dhx15 – RNA helicase, Xenopus tropicalis [A0A6I8PXH6]

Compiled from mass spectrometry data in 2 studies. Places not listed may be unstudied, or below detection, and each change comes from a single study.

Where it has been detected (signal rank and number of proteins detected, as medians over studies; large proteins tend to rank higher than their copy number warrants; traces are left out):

toe tip  #1200 of 2300 (1 study)
embryo  #1200 of 1900 (1 study)
toe tip with claw  #1400 of 2100 (1 study)